Brain proteome of aged male mice homozygous for the N471D strumpellin (Washc5) knock-in versus wild-type siblings

Strumpellin, encoded by Washc5, is a subunit of the WASH complex, which drives actin assembly on endosomes and helps sort cargo from them. Mutations in its human counterpart cause hereditary spastic paraplegia type 8, a disorder in which the long motor axons of the spinal cord degenerate. Mice carrying a knock-in of the N471D substitution serve as a model of this disease. Brain hemispheres from 25-month-old male homozygous knock-in mice were compared with hemispheres from wild-type siblings.

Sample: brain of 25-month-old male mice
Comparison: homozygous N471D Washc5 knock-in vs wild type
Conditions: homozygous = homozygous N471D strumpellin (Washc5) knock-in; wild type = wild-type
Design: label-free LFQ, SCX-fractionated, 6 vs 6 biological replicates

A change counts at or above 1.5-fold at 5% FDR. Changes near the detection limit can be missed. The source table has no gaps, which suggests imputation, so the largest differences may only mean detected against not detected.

Of 5611 proteins compared, none was higher and 1 lower in “homozygous” than in “wild type”.

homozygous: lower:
{"symbol": "Klhl11", "name": "Kelch-like protein 11", "fold": "3.3-fold"}

Across several thousand brain proteins, kelch-like protein 11 (KLHL11) stands out as lower in the knock-in brains. KLHL11 belongs to the BTB-kelch family of substrate adaptors for cullin-3 ubiquitin ligases, which points to a possible link with protein quality control. Each sample is a whole hemisphere, so changes confined to particular neuron populations may be diluted.